**Macaca mulatta FUBP1 Far upstream element-binding protein 1**

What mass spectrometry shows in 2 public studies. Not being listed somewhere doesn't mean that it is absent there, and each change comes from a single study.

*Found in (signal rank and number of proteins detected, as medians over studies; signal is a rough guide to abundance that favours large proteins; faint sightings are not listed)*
* thymus | #200 of 6800 (1 study)
* pituitary gland | #360 of 7200 (1 study)
* spleen | #360 of 6400 (1 study)
* ovary | #410 of 4400 (1 study)
* stomach | #610 of 6600 (1 study)
* duodenum | #610 of 5900 (1 study)
* fallopian tube | #660 of 6400 (1 study)
* ileocecum | #630 of 5300 (1 study)
* adrenal gland | #780 of 7100 (1 study)
* facial skin | #560 of 3400 (1 study)
* skin of back | #710 of 5300 (1 study)
* lung | #770 of 6200 (1 study)
* cecum | #810 of 6500 (1 study)
* thyroid gland | #890 of 5000 (1 study)
* kidney | #980 of 5900 (1 study)
* pancreas | #980 of 5300 (1 study)
* uterus | #950 of 4800 (1 study)
* aortic arch | #1000 of 4800 (1 study)
* liver | #1300 of 4900 (1 study)
* carotid artery | #1300 of 4500 (1 study)
* supramarginal gyrus | #1600 of 6200 (1 study)
* superior temporal gyrus | #1900 of 6000 (1 study)
* heart | #1400 of 3300 (1 study)
* hippocampus | #2100 of 5800 (1 study)
* frontal pole | #2200 of 6000 (1 study)
* femoral vein | #1700 of 3300 (1 study)
* hypothalamus | #2400 of 6100 (1 study)
* femoral artery | #2100 of 3500 (1 study)

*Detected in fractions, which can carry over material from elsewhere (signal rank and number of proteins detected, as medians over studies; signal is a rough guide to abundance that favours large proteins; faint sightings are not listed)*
* prefrontal cortex, heat-stable fraction | #130 of 1200 (1 study)